# Schizosaccharomyces pombe SPCC663.15c – Uncharacterized protein C663.15c

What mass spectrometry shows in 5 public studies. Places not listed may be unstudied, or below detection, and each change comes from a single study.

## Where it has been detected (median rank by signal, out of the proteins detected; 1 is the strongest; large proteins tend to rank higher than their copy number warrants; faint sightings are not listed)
* cultured cells | no. 920 of 1800 (4 studies, 660 to 1100)

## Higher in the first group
* phosphate-free medium for 4 h vs before starvation — Schizosaccharomyces pombe whole-cell lysates — 1.7×
* phosphate-free medium for 8 h vs before starvation — Schizosaccharomyces pombe whole-cell lysates — 2.1×
* phosphate-free medium for 12 h vs before starvation — Schizosaccharomyces pombe whole-cell lysates — 2.2×
* phosphate-free medium for 24 h vs before starvation — Schizosaccharomyces pombe whole-cell lysates — 2.2×